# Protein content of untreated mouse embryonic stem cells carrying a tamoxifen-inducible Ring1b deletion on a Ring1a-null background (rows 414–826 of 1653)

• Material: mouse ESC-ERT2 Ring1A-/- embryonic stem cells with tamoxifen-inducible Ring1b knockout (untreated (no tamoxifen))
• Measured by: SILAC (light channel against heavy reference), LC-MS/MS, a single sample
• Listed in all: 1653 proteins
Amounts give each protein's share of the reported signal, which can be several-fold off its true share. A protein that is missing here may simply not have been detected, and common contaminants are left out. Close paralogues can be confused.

| Rank | Gene | Protein name | Amount (ppm) |
| --- | --- | --- | --- |
| 414 | Ckb | Creatine kinase B-type | 380 |
| 415 | Selenof | Selenoprotein F | 380 |
| 416 | Tpm3 | Tropomyosin alpha-3 chain | 370 |
| 417 | Rps15 | Small ribosomal subunit protein uS19 | 370 |
| 418 | Naa25 | N-alpha-acetyltransferase 25, NatB auxiliary subunit | 370 |
| 419 | Rpl14 | Large ribosomal subunit protein eL14 | 370 |
| 420 | Rpn1 | Dolichyl-diphosphooligosaccharide--protein glycosyltransferase subunit 1 | 370 |
| 421 | Akap12 | A-kinase anchor protein 12 | 370 |
| 422 | Skic8 | Superkiller complex protein 8 | 370 |
| 423 | Canx | Calnexin | 360 |
| 424 | Rpl38 | Large ribosomal subunit protein eL38 | 360 |
| 425 | Rhoa | Transforming protein RhoA | 360 |
| 426 | Psmd11 | 26S proteasome non-ATPase regulatory subunit 11 | 360 |
| 427 | Eif3b | Eukaryotic translation initiation factor 3 subunit B | 360 |
| 428 | Rrs1 | Ribosome biogenesis regulatory protein homolog | 350 |
| 429 | Psma2 | Proteasome subunit alpha type-2 | 350 |
| 430 | Rrp12 | RRP12-like protein | 350 |
| 431 | Eif3l | Eukaryotic translation initiation factor 3 subunit L | 350 |
| 432 | Rpl18a | Large ribosomal subunit protein eL20 | 350 |
| 433 | Dars1 | Aspartate--tRNA ligase, cytoplasmic | 350 |
| 434 | Macroh2a1 | Core histone macro-H2A.1 | 350 |
| 435 | Ncapd2 | Condensin complex subunit 1 | 350 |
| 436 | Sf1 | Splicing factor 1 | 350 |
| 437 | Eif3d | Eukaryotic translation initiation factor 3 subunit D | 350 |
| 438 | Flna | Filamin-A | 340 |
| 439 | Ppa1 | Inorganic pyrophosphatase | 340 |
| 440 | Dld | Dihydrolipoyl dehydrogenase, mitochondrial | 340 |
| 441 | Nedd8 | Ubiquitin-like protein NEDD8 | 340 |
| 442 | Ywhaq | 14-3-3 protein theta | 340 |
| 443 | Tpr | Nucleoprotein TPR | 340 |
| 444 | Gnl3 | Guanine nucleotide-binding protein-like 3 | 340 |
| 445 | Rpl13a | Large ribosomal subunit protein uL13 | 330 |
| 446 | Hprt1 | Hypoxanthine-guanine phosphoribosyltransferase | 330 |
| 447 | Fxr1 | RNA-binding protein FXR1 | 330 |
| 448 | Eif4h | Eukaryotic translation initiation factor 4H | 330 |
| 449 | Nars1 | Asparagine--tRNA ligase, cytoplasmic | 330 |
| 450 | Pycr2 | Pyrroline-5-carboxylate reductase 2 | 330 |
| 451 | Vapa | Vesicle-associated membrane protein-associated protein A | 330 |
| 452 | Pebp1 | Phosphatidylethanolamine-binding protein 1 | 330 |
| 453 | Elob | Elongin-B | 330 |
| 454 | Rrp1b | Ribosomal RNA processing protein 1 homolog B | 330 |
| 455 | Hspg2 | Basement membrane-specific heparan sulfate proteoglycan core protein | 320 |
| 456 | Aco2 | Aconitate hydratase, mitochondrial | 320 |
| 457 | Fscn1 | Fascin | 320 |
| 458 | Psmb1 | Proteasome subunit beta type-1 | 320 |
| 459 | Cth | Cystathionine gamma-lyase | 320 |
| 460 | Psmb3 | Proteasome subunit beta type-3 | 320 |
| 461 | Glo1 | Lactoylglutathione lyase | 320 |
| 462 | Usp5 | Ubiquitin carboxyl-terminal hydrolase 5 | 320 |
| 463 | Polr2e | DNA-directed RNA polymerases I, II, and III subunit RPABC1 | 310 |
| 464 | Uck2 | Uridine-cytidine kinase 2 | 310 |
| 465 | Mthfd2 | Bifunctional methylenetetrahydrofolate dehydrogenase/cyclohydrolase, mitochondrial | 310 |
| 466 | Rbbp7 | Histone-binding protein RBBP7 | 310 |
| 467 | Rps26 | Small ribosomal subunit protein eS26 | 310 |
| 468 | Sugt1 | Protein SGT1 homolog | 310 |
| 469 | Suclg2 | Succinate--CoA ligase [GDP-forming] subunit beta, mitochondrial | 300 |
| 470 | Snrpg | Small nuclear ribonucleoprotein G | 300 |
| 471 | Rpl10 | Large ribosomal subunit protein uL16 | 300 |
| 472 | Cops2 | COP9 signalosome complex subunit 2 | 300 |
| 473 | Psip1 | PC4 and SFRS1-interacting protein | 290 |
| 474 | Ppih | Peptidyl-prolyl cis-trans isomerase H | 290 |
| 475 | Pabpn1 | Polyadenylate-binding protein 2 | 290 |
| 476 | Ndufa9 | NADH dehydrogenase [ubiquinone] 1 alpha subcomplex subunit 9, mitochondrial | 290 |
| 477 | Park7 | Parkinson disease protein 7 homolog | 290 |
| 478 | Picalm | Phosphatidylinositol-binding clathrin assembly protein | 290 |
| 479 | Cars1 | Cysteine--tRNA ligase, cytoplasmic | 290 |
| 480 | Cbx3 | Chromobox protein homolog 3 | 290 |
| 481 | Utf1 | Undifferentiated embryonic cell transcription factor 1 | 280 |
| 482 | Npepps | Puromycin-sensitive aminopeptidase | 280 |
| 483 | Fam169a | Soluble lamin-associated protein of 75 kDa | 280 |
| 484 | Brix1 | Ribosome biogenesis protein BRX1 homolog | 280 |
| 485 | Psma6 | Proteasome subunit alpha type-6 | 280 |
| 486 | Srsf3 | Serine/arginine-rich splicing factor 3 | 280 |
| 487 | Uqcrc1 | Cytochrome b-c1 complex subunit 1, mitochondrial | 280 |
| 488 | Pnkp | Bifunctional polynucleotide phosphatase/kinase | 270 |
| 489 | Aldh18a1 | Delta-1-pyrroline-5-carboxylate synthase | 270 |
| 490 | Ddx21 | Nucleolar RNA helicase 2 | 270 |
| 491 | Hars1 | Histidine--tRNA ligase, cytoplasmic | 270 |
| 492 | Ipo11 | Importin-11 | 270 |
| 493 | Pmpca | Mitochondrial-processing peptidase subunit alpha | 270 |
| 494 | Sod2 | Superoxide dismutase [Mn], mitochondrial | 270 |
| 495 | Osgep | tRNA N6-adenosine threonylcarbamoyltransferase | 270 |
| 496 | Lama5 | Laminin subunit alpha-5 | 270 |
| 497 | L1td1 | LINE-1 type transposase domain-containing protein 1 | 270 |
| 498 | Sod1 | Superoxide dismutase [Cu-Zn] | 270 |
| 499 | Pdha1 | Pyruvate dehydrogenase E1 component subunit alpha, somatic form, mitochondrial | 270 |
| 500 | Tagln2 | Transgelin-2 | 270 |
| 501 | Ola1 | Obg-like ATPase 1 | 270 |
| 502 | Ncbp1 | Nuclear cap-binding protein subunit 1 | 270 |
| 503 | Rpl35a | Large ribosomal subunit protein eL33 | 270 |
| 504 | Trap1 | Heat shock protein 75 kDa, mitochondrial | 260 |
| 505 | Rybp | RING1 and YY1-binding protein | 260 |
| 506 | Sptan1 | Spectrin alpha chain, non-erythrocytic 1 | 260 |
| 507 | Tars1 | Threonine--tRNA ligase 1, cytoplasmic | 260 |
| 508 | Gnb1 | Guanine nucleotide-binding protein G(I)/G(S)/G(T) subunit beta-1 | 260 |
| 509 | Atp6v1f | V-type proton ATPase subunit F | 260 |
| 510 | Agrn | Agrin | 260 |
| 511 | Igf2bp1 | Insulin-like growth factor 2 mRNA-binding protein 1 | 260 |
| 512 | Asns | Asparagine synthetase [glutamine-hydrolyzing] | 260 |
| 513 | Afdn | Afadin | 260 |
| 514 | Herc4 | Probable E3 ubiquitin-protein ligase HERC4 | 260 |
| 515 | Srsf10 | Serine/arginine-rich splicing factor 10 | 260 |
| 516 | Rps13 | Small ribosomal subunit protein uS15 | 260 |
| 517 | Hyou1 | Hypoxia up-regulated protein 1 | 250 |
| 518 | Snu13 | NHP2-like protein 1 | 250 |
| 519 | Rpl31 | Large ribosomal subunit protein eL31 | 250 |
| 520 | Hmgb1 | High mobility group protein B1 | 250 |
| 521 | Actn1 | Alpha-actinin-1 | 250 |
| 522 | Eif5b | Eukaryotic translation initiation factor 5B | 250 |
| 523 | Bcat2 | Branched-chain-amino-acid aminotransferase, mitochondrial | 250 |
| 524 | Iqgap1 | Ras GTPase-activating-like protein IQGAP1 | 250 |
| 525 | Rpl23 | Large ribosomal subunit protein uL14 | 250 |
| 526 | Ranbp2 | E3 SUMO-protein ligase RanBP2 | 250 |
| 527 | Cox6a1 | Cytochrome c oxidase subunit 6A1, mitochondrial | 250 |
| 528 | Txnrd1 | Thioredoxin reductase 1, cytoplasmic | 240 |
| 529 | Supv3l1 | ATP-dependent RNA helicase SUPV3L1, mitochondrial | 240 |
| 530 | Gsta4 | Glutathione S-transferase A4 | 240 |
| 531 | Pign | GPI ethanolamine phosphate transferase 1 | 240 |
| 532 | Gspt1 | Eukaryotic peptide chain release factor GTP-binding subunit ERF3A | 240 |
| 533 | Atp2a2 | Sarcoplasmic/endoplasmic reticulum calcium ATPase 2 | 240 |
| 534 | Wdr12 | Ribosome biogenesis protein WDR12 | 240 |
| 535 | Cyb5r3 | NADH-cytochrome b5 reductase 3 | 240 |
| 536 | Cdc42 | Cell division control protein 42 homolog | 230 |
| 537 | Txn2 | Thioredoxin, mitochondrial | 230 |
| 538 | Smc2 | Structural maintenance of chromosomes protein 2 | 230 |
| 539 | Usp7 | Ubiquitin carboxyl-terminal hydrolase 7 | 230 |
| 540 | Gpd1l | Glycerol-3-phosphate dehydrogenase 1-like protein | 230 |
| 541 | Rpa2 | Replication protein A 32 kDa subunit | 230 |
| 542 | Iars1 | Isoleucine--tRNA ligase, cytoplasmic | 230 |
| 543 | Dis3 | Exosome complex exonuclease RRP44 | 230 |
| 544 | Ptges3 | Prostaglandin E synthase 3 | 230 |
| 545 | Carm1 | Histone-arginine methyltransferase CARM1 | 230 |
| 546 | Psmd6 | 26S proteasome non-ATPase regulatory subunit 6 | 220 |
| 547 | Eif3i | Eukaryotic translation initiation factor 3 subunit I | 220 |
| 548 | Ccnh | Cyclin-H | 220 |
| 549 | Tln1 | Talin-1 | 220 |
| 550 | Atp6v1b2 | V-type proton ATPase subunit B, brain isoform | 220 |
| 551 | Ddx6 | Probable ATP-dependent RNA helicase DDX6 | 220 |
| 552 | Hdgf | Hepatoma-derived growth factor | 220 |
| 553 | Cstf3 | Cleavage stimulation factor subunit 3 | 220 |
| 554 | Srp68 | Signal recognition particle subunit SRP68 | 220 |
| 555 | Aqr | RNA helicase aquarius | 220 |
| 556 | Srpra | Signal recognition particle receptor subunit alpha | 220 |
| 557 | Eif4g1 | Eukaryotic translation initiation factor 4 gamma 1 | 220 |
| 558 | Rpl13 | Large ribosomal subunit protein eL13 | 220 |
| 559 | Gcn1 | Stalled ribosome sensor GCN1 | 220 |
| 560 | Atox1 | Copper transport protein ATOX1 | 220 |
| 561 | Aimp2 | Aminoacyl tRNA synthase complex-interacting multifunctional protein 2 | 220 |
| 562 | Polr2c | DNA-directed RNA polymerase II subunit RPB3 | 220 |
| 563 | Ndufa10 | NADH dehydrogenase [ubiquinone] 1 alpha subcomplex subunit 10, mitochondrial | 210 |
| 564 | Tfrc | Transferrin receptor protein 1 | 210 |
| 565 | Rpl28 | Large ribosomal subunit protein eL28 | 210 |
| 566 | Ranbp1 | Ran-specific GTPase-activating protein | 210 |
| 567 | Gnai2/Gnai1 | Guanine nucleotide-binding protein G(i) subunit alpha-2 | 210 |
| 568 | Hsbp1 | Heat shock factor-binding protein 1 | 210 |
| 569 | Copb1 | Coatomer subunit beta | 210 |
| 570 | Vdac3 | Non-selective voltage-gated ion channel VDAC3 | 210 |
| 571 | Bcas2 | Pre-mRNA-splicing factor SPF27 | 210 |
| 572 | Ciapin1 | Anamorsin | 210 |
| 573 | Fabp3 | Fatty acid-binding protein, heart | 210 |
| 574 | Snrnp70 | U1 small nuclear ribonucleoprotein 70 kDa | 210 |
| 575 | Syncrip | Heterogeneous nuclear ribonucleoprotein Q | 210 |
| 576 | Ilf3 | Interleukin enhancer-binding factor 3 | 210 |
| 577 | Srm | Spermidine synthase | 210 |
| 578 | Ap2b1 | AP-2 complex subunit beta | 210 |
| 579 | Smyd5 | Protein-lysine N-trimethyltransferase SMYD5 | 210 |
| 580 | Wdr1 | WD repeat-containing protein 1 | 210 |
| 581 | Psmb4 | Proteasome subunit beta type-4 | 200 |
| 582 | Hmgb2 | High mobility group protein B2 | 200 |
| 583 | Nup93 | Nuclear pore complex protein Nup93 | 200 |
| 584 | Ube2l3 | Ubiquitin-conjugating enzyme E2 L3 | 200 |
| 585 | Hdac2 | Histone deacetylase 2 | 200 |
| 586 | Acsf2 | Medium-chain acyl-CoA ligase ACSF2, mitochondrial | 200 |
| 587 | Dpp3 | Dipeptidyl peptidase 3 | 200 |
| 588 | Tuba4a | Tubulin alpha-4A chain | 200 |
| 589 | Rps21 | Small ribosomal subunit protein eS21 | 200 |
| 590 | Rcc1 | Regulator of chromosome condensation | 200 |
| 591 | Hmbs | Porphobilinogen deaminase | 200 |
| 592 | Faf1 | FAS-associated factor 1 | 200 |
| 593 | Rps9 | Small ribosomal subunit protein uS4 | 200 |
| 594 | Atp6v1a | V-type proton ATPase catalytic subunit A | 200 |
| 595 | Uqcrc2 | Cytochrome b-c1 complex subunit 2, mitochondrial | 200 |
| 596 | Farsa | Phenylalanine--tRNA ligase alpha subunit | 200 |
| 597 | Wdr75 | WD repeat-containing protein 75 | 200 |
| 598 | Arcn1 | Coatomer subunit delta | 190 |
| 599 | Riox2 | Ribosomal oxygenase 2 | 190 |
| 600 | Strap | Serine-threonine kinase receptor-associated protein | 190 |
| 601 | Gtpbp1 | GTP-binding protein 1 | 190 |
| 602 | Pfkp | ATP-dependent 6-phosphofructokinase, platelet type | 190 |
| 603 | Rbmxl1 | RNA binding motif protein, X-linked-like-1 | 190 |
| 604 | Got1 | Aspartate aminotransferase, cytoplasmic | 190 |
| 605 | Dnm1l | Dynamin-1-like protein | 190 |
| 606 | Rpl24 | Large ribosomal subunit protein eL24 | 190 |
| 607 | Atp5f1c | ATP synthase F(1) complex subunit gamma, mitochondrial | 190 |
| 608 | Cbx1 | Chromobox protein homolog 1 | 190 |
| 609 | Snrpd3 | Small nuclear ribonucleoprotein Sm D3 | 190 |
| 610 | Rbm14 | RNA-binding protein 14 | 190 |
| 611 | Top2a | DNA topoisomerase 2-alpha | 190 |
| 612 | U2af1 | Splicing factor U2AF 35 kDa subunit | 190 |
| 613 | Sap18 | Histone deacetylase complex subunit SAP18 | 190 |
| 614 | Rpa3 | Replication protein A 14 kDa subunit | 190 |
| 615 | Dtymk | Thymidylate kinase | 190 |
| 616 | Ube2c | Ubiquitin-conjugating enzyme E2 C | 190 |
| 617 | Pdhb | Pyruvate dehydrogenase E1 component subunit beta, mitochondrial | 190 |
| 618 | Rps16 | Small ribosomal subunit protein uS9 | 190 |
| 619 | Arl8a | ADP-ribosylation factor-like protein 8A | 180 |
| 620 | Usp14 | Ubiquitin carboxyl-terminal hydrolase 14 | 180 |
| 621 | Nup85 | Nuclear pore complex protein Nup85 | 180 |
| 622 | Calm3/Calm2/Calm1/… | Calmodulin-3 | 180 |
| 623 | Immt | MICOS complex subunit Mic60 | 180 |
| 624 | Utp18 | U3 small nucleolar RNA-associated protein 18 homolog | 180 |
| 625 | Isyna1 | Inositol-3-phosphate synthase 1 | 180 |
| 626 | Rps28 | Small ribosomal subunit protein eS28 | 180 |
| 627 | Dnmt3a | DNA (cytosine-5)-methyltransferase 3A | 180 |
| 628 | Atp5po | ATP synthase peripheral stalk subunit OSCP, mitochondrial | 180 |
| 629 | Atp1a1 | Sodium/potassium-transporting ATPase subunit alpha-1 | 180 |
| 630 | Dlat | Dihydrolipoyllysine-residue acetyltransferase component of pyruvate dehydrogenase complex, mitochondrial | 180 |
| 631 | Nmt1 | Glycylpeptide N-tetradecanoyltransferase 1 | 180 |
| 632 | Hmgcs1 | Hydroxymethylglutaryl-CoA synthase, cytoplasmic | 180 |
| 633 | Trim25 | E3 ubiquitin/ISG15 ligase TRIM25 | 180 |
| 634 | Clns1a | Methylosome subunit pICln | 180 |
| 635 | Bop1 | Ribosome biogenesis protein BOP1 | 180 |
| 636 | Ubr4 | E3 ubiquitin-protein ligase UBR4 | 170 |
| 637 | Cs | Citrate synthase, mitochondrial | 170 |
| 638 | Rab1a | Ras-related protein Rab-1A | 170 |
| 639 | Ccna2 | Cyclin-A2 | 170 |
| 640 | S100a11 | Protein S100-A11 | 170 |
| 641 | Ruvbl2 | RuvB-like 2 | 170 |
| 642 | Kdm1a | Lysine-specific histone demethylase 1A | 170 |
| 643 | Rpl21 | Large ribosomal subunit protein eL21 | 170 |
| 644 | Puf60 | Poly(U)-binding-splicing factor PUF60 | 170 |
| 645 | Arpc4 | Actin-related protein 2/3 complex subunit 4 | 170 |
| 646 | Niban2 | Protein Niban 2 | 170 |
| 647 | Copb2 | Coatomer subunit beta' | 170 |
| 648 | Cnn3 | Calponin-3 | 170 |
| 649 | Kif26b | Kinesin-like protein KIF26B | 170 |
| 650 | Septin11 | Septin-11 | 170 |
| 651 | Tuba1a | Tubulin alpha-1A chain | 170 |
| 652 | Dnajc8 | DnaJ homolog subfamily C member 8 | 170 |
| 653 | Psme1 | Proteasome activator complex subunit 1 | 170 |
| 654 | Dkc1 | H/ACA ribonucleoprotein complex subunit DKC1 | 160 |
| 655 | Utp4 | U3 small nucleolar RNA-associated protein 4 homolog | 160 |
| 656 | Aldh7a1 | Alpha-aminoadipic semialdehyde dehydrogenase | 160 |
| 657 | Eif1a | Eukaryotic translation initiation factor 1A | 160 |
| 658 | Api5 | Apoptosis inhibitor 5 | 160 |
| 659 | Cul4b | Cullin-4B | 160 |
| 660 | Phgdh | D-3-phosphoglycerate dehydrogenase | 160 |
| 661 | Oxsr1 | Serine/threonine-protein kinase OSR1 | 160 |
| 662 | Fubp1 | Far upstream element-binding protein 1 | 160 |
| 663 | Cpsf6 | Cleavage and polyadenylation specificity factor subunit 6 | 160 |
| 664 | Nedd4 | E3 ubiquitin-protein ligase NEDD4 | 160 |
| 665 | Naa15 | N-alpha-acetyltransferase 15, NatA auxiliary subunit | 160 |
| 666 | Vps35 | Vacuolar protein sorting-associated protein 35 | 160 |
| 667 | Qars1 | Glutamine--tRNA ligase | 160 |
| 668 | Idh2 | Isocitrate dehydrogenase [NADP], mitochondrial | 160 |
| 669 | Sars1 | Serine--tRNA ligase, cytoplasmic | 160 |
| 670 | Ybx1 | Y-box-binding protein 1 | 160 |
| 671 | Snrpb/Snrpn | Small nuclear ribonucleoprotein-associated protein B | 150 |
| 672 | Btf3l4 | Transcription factor BTF3 homolog 4 | 150 |
| 673 | Ddost | Dolichyl-diphosphooligosaccharide--protein glycosyltransferase 48 kDa subunit | 150 |
| 674 | Ppp6r3 | Serine/threonine-protein phosphatase 6 regulatory subunit 3 | 150 |
| 675 | Sec31a | Protein transport protein Sec31A | 150 |
| 676 | Tmem43 | Transmembrane protein 43 | 150 |
| 677 | Higd1a | HIG1 domain family member 1A, mitochondrial | 150 |
| 678 | Psma4 | Proteasome subunit alpha type-4 | 150 |
| 679 | Stoml2 | Stomatin-like protein 2, mitochondrial | 150 |
| 680 | Cd9 | CD9 antigen | 150 |
| 681 | Tns3 | Tensin-3 | 150 |
| 682 | Psmd14 | 26S proteasome non-ATPase regulatory subunit 14 | 150 |
| 683 | Eif3m | Eukaryotic translation initiation factor 3 subunit M | 150 |
| 684 | Dppa5a | Developmental pluripotency-associated protein 5A | 150 |
| 685 | Dock7 | Dedicator of cytokinesis protein 7 | 150 |
| 686 | Pdcd11 | Protein RRP5 homolog | 150 |
| 687 | Ddx56 | Probable ATP-dependent RNA helicase DDX56 | 150 |
| 688 | Copa | Coatomer subunit alpha | 150 |
| 689 | Dnaja1 | DnaJ homolog subfamily A member 1 | 150 |
| 690 | Lsm8 | U6 snRNA-associated Sm-like protein LSm8 | 150 |
| 691 | Noc4l | Nucleolar complex protein 4 homolog | 150 |
| 692 | Nup107 | Nuclear pore complex protein Nup107 | 150 |
| 693 | Eci1 | Enoyl-CoA delta isomerase 1, mitochondrial | 140 |
| 694 | Thop1 | Thimet oligopeptidase | 140 |
| 695 | Wdr3 | WD repeat-containing protein 3 | 140 |
| 696 | Rpl22l1 | Ribosomal protein eL22-like 1 | 140 |
| 697 | Mapk1 | Mitogen-activated protein kinase 1 | 140 |
| 698 | Khdrbs1 | KH domain-containing, RNA-binding, signal transduction-associated protein 1 | 140 |
| 699 | Rps6ka1 | Ribosomal protein S6 kinase alpha-1 | 140 |
| 700 | Emg1 | Ribosomal RNA small subunit methyltransferase NEP1 | 140 |
| 701 | Ubxn1 | UBX domain-containing protein 1 | 140 |
| 702 | Irs4 | Insulin receptor substrate 4 | 140 |
| 703 | Psma3 | Proteasome subunit alpha type-3 | 140 |
| 704 | Ogt | UDP-N-acetylglucosamine--peptide N-acetylglucosaminyltransferase 110 kDa subunit | 140 |
| 705 | Eif3e | Eukaryotic translation initiation factor 3 subunit E | 140 |
| 706 | Ppp2ca/Ppp2cb | Serine/threonine-protein phosphatase 2A catalytic subunit alpha isoform | 140 |
| 707 | Prmt5 | Protein arginine N-methyltransferase 5 | 140 |
| 708 | Mapre1 | Microtubule-associated protein RP/EB family member 1 | 140 |
| 709 | Gemin5 | Gem-associated protein 5 | 140 |
| 710 | Psmc1 | 26S proteasome regulatory subunit 4 | 140 |
| 711 | Rpl27a | Large ribosomal subunit protein uL15 | 140 |
| 712 | Gnpda1 | Glucosamine-6-phosphate deaminase 1 | 140 |
| 713 | Nsun2 | RNA cytosine C(5)-methyltransferase NSUN2 | 140 |
| 714 | Psmc3 | 26S proteasome regulatory subunit 6A | 140 |
| 715 | Smu1 | WD40 repeat-containing protein SMU1 | 140 |
| 716 | Ttc27 | Tetratricopeptide repeat protein 27 | 130 |
| 717 | Nip7 | 60S ribosome subunit biogenesis protein NIP7 homolog | 130 |
| 718 | Prep | Prolyl endopeptidase | 130 |
| 719 | Cdc37 | Hsp90 co-chaperone Cdc37 | 130 |
| 720 | Fam98b | Protein FAM98B | 130 |
| 721 | Cops7a | COP9 signalosome complex subunit 7a | 130 |
| 722 | Ipo4 | Importin-4 | 130 |
| 723 | Exosc2 | Exosome complex component RRP4 | 130 |
| 724 | Nup160 | Nuclear pore complex protein Nup160 | 130 |
| 725 | Gfpt2 | Glutamine--fructose-6-phosphate aminotransferase [isomerizing] 2 | 130 |
| 726 | Acin1 | Apoptotic chromatin condensation inducer in the nucleus | 130 |
| 727 | Cherp | Calcium homeostasis endoplasmic reticulum protein | 130 |
| 728 | Rps19 | Small ribosomal subunit protein eS19 | 130 |
| 729 | Srsf6 | Serine/arginine-rich splicing factor 6 | 130 |
| 730 | Fkbp2 | Peptidyl-prolyl cis-trans isomerase FKBP2 | 130 |
| 731 | Pml | Protein PML | 130 |
| 732 | Amt | Aminomethyltransferase, mitochondrial | 130 |
| 733 | Rap1a | Ras-related protein Rap-1A | 130 |
| 734 | Plod2 | Procollagen-lysine,2-oxoglutarate 5-dioxygenase 2 | 130 |
| 735 | Smarca5 | SWI/SNF-related matrix-associated actin-dependent regulator of chromatin subfamily A member 5 | 130 |
| 736 | Sec23b | Protein transport protein Sec23B | 130 |
| 737 | Hsd17b4 | Peroxisomal multifunctional enzyme type 2 | 120 |
| 738 | Eif4g2 | Eukaryotic translation initiation factor 4 gamma 2 | 120 |
| 739 | Nae1 | NEDD8-activating enzyme E1 regulatory subunit | 120 |
| 740 | Nup50 | Nuclear pore complex protein Nup50 | 120 |
| 741 | Ogdh | 2-oxoglutarate dehydrogenase complex component E1 | 120 |
| 742 | Prpf31 | U4/U6 small nuclear ribonucleoprotein Prp31 | 120 |
| 743 | Itgb1 | Integrin beta-1 | 120 |
| 744 | Snrpd2 | Small nuclear ribonucleoprotein Sm D2 | 120 |
| 745 | Pno1 | RNA-binding protein PNO1 | 120 |
| 746 | RTRAF | RNA transcription, translation and transport factor protein | 120 |
| 747 | Tpp2 | Tripeptidyl-peptidase 2 | 120 |
| 748 | Eif2b2 | Translation initiation factor eIF2B subunit beta | 120 |
| 749 | Gorasp2 | Golgi reassembly-stacking protein 2 | 120 |
| 750 | Banf1 | Barrier-to-autointegration factor | 120 |
| 751 | Get3 | ATPase GET3 | 120 |
| 752 | Hk1 | Hexokinase-1 | 120 |
| 753 | Pes1 | Pescadillo homolog | 120 |
| 754 | Tmpo | Lamina-associated polypeptide 2, isoforms beta/delta/epsilon/gamma | 120 |
| 755 | Eif1ax | Eukaryotic translation initiation factor 1A, X-chromosomal | 120 |
| 756 | Tsn | Translin | 120 |
| 757 | Tnpo3 | Transportin-3 | 120 |
| 758 | Cmpk1 | UMP-CMP kinase | 120 |
| 759 | Prdx4 | Peroxiredoxin-4 | 120 |
| 760 | Fn1 | Fibronectin | 120 |
| 761 | Wdr5 | WD repeat-containing protein 5 | 120 |
| 762 | Hnrnpll | Heterogeneous nuclear ribonucleoprotein L-like | 120 |
| 763 | Ints3 | Integrator complex subunit 3 | 120 |
| 764 | Mrto4 | mRNA turnover protein 4 homolog | 120 |
| 765 | Lypla1 | Acyl-protein thioesterase 1 | 120 |
| 766 | Acp1 | Low molecular weight phosphotyrosine protein phosphatase | 120 |
| 767 | Pwp1 | Periodic tryptophan protein 1 homolog | 120 |
| 768 | Nup133 | Nuclear pore complex protein Nup133 | 120 |
| 769 | Arpc1b | Actin-related protein 2/3 complex subunit 1B | 120 |
| 770 | Cstf2 | Cleavage stimulation factor subunit 2 | 120 |
| 771 | Apex1 | DNA repair nuclease/redox regulator APEX1 | 110 |
| 772 | Eif2b1 | Translation initiation factor eIF2B subunit alpha | 110 |
| 773 | Rpl7l1 | Large ribosomal subunit protein uL30-like 1 | 110 |
| 774 | Nat10 | RNA cytidine acetyltransferase | 110 |
| 775 | Fancd2 | Fanconi anemia group D2 protein homolog | 110 |
| 776 | Sub1 | Activated RNA polymerase II transcriptional coactivator p15 | 110 |
| 777 | Rps25 | Small ribosomal subunit protein eS25 | 110 |
| 778 | Myl6 | Myosin light polypeptide 6 | 110 |
| 779 | Hspa14 | Heat shock 70 kDa protein 14 | 110 |
| 780 | Rangap1 | Ran GTPase-activating protein 1 | 110 |
| 781 | Mtnd4 | NADH-ubiquinone oxidoreductase chain 4 | 110 |
| 782 | Nop14 | Nucleolar protein 14 | 110 |
| 783 | Pfas | Phosphoribosylformylglycinamidine synthase | 110 |
| 784 | Ckap4 | Cytoskeleton-associated protein 4 | 110 |
| 785 | Rpl26 | Large ribosomal subunit protein uL24 | 110 |
| 786 | Cotl1 | Coactosin-like protein | 110 |
| 787 | Tial1 | Nucleolysin TIAR | 110 |
| 788 | Ddx54 | ATP-dependent RNA helicase DDX54 | 110 |
| 789 | Eif3c | Eukaryotic translation initiation factor 3 subunit C | 100 |
| 790 | Nxf1 | Nuclear RNA export factor 1 | 100 |
| 791 | Erp44 | Endoplasmic reticulum resident protein 44 | 100 |
| 792 | Psmc5 | 26S proteasome regulatory subunit 8 | 100 |
| 793 | Golph3 | Golgi phosphoprotein 3 | 100 |
| 794 | Eif4a2 | Eukaryotic initiation factor 4A-II | 100 |
| 795 | Eif3g | Eukaryotic translation initiation factor 3 subunit G | 100 |
| 796 | Dut | Deoxyuridine 5'-triphosphate nucleotidohydrolase | 100 |
| 797 | Tomm70 | Mitochondrial import receptor subunit TOM70 | 100 |
| 798 | Chd4 | Chromodomain-helicase-DNA-binding protein 4 | 100 |
| 799 | Nup214 | Nuclear pore complex protein Nup214 | 100 |
| 800 | Trip12 | E3 ubiquitin-protein ligase TRIP12 | 100 |
| 801 | Pmpcb | Mitochondrial-processing peptidase subunit beta | 100 |
| 802 | Grwd1 | Glutamate-rich WD repeat-containing protein 1 | 99 |
| 803 | Npl | N-acetylneuraminate lyase | 98 |
| 804 | Coro1c | Coronin-1C | 98 |
| 805 | Zng1 | Zinc-regulated GTPase metalloprotein activator 1 | 98 |
| 806 | Pak1ip1 | p21-activated protein kinase-interacting protein 1 | 97 |
| 807 | Csnk1a1 | Casein kinase I isoform alpha | 97 |
| 808 | Nit2 | Omega-amidase NIT2 | 96 |
| 809 | H1-2 | Histone H1.2 | 96 |
| 810 | Mov10 | Putative helicase MOV-10 | 95 |
| 811 | Vps26a | Vacuolar protein sorting-associated protein 26A | 95 |
| 812 | Nans | N-acetylneuraminate-9-phosphate synthase | 94 |
| 813 | Ldhb | L-lactate dehydrogenase B chain | 94 |
| 814 | Rtn4 | Reticulon-4 | 93 |
| 815 | Rpf2 | Ribosome production factor 2 homolog | 93 |
| 816 | Tmed2 | Transmembrane emp24 domain-containing protein 2 | 93 |
| 817 | Psmb5 | Proteasome subunit beta type-5 | 93 |
| 818 | Arf4 | ADP-ribosylation factor 4 | 92 |
| 819 | Rps20 | Small ribosomal subunit protein uS10 | 92 |
| 820 | Uba6 | Ubiquitin-like modifier-activating enzyme 6 | 92 |
| 821 | Eef1e1 | Eukaryotic translation elongation factor 1 epsilon-1 | 90 |
| 822 | Myo1c | Unconventional myosin-Ic | 90 |
| 823 | Psap | Prosaposin | 89 |
| 824 | Eif2s1 | Eukaryotic translation initiation factor 2 subunit 1 | 89 |
| 825 | Git1 | ARF GTPase-activating protein GIT1 | 88 |
| 826 | Ap2a2 | AP-2 complex subunit alpha-2 | 88 |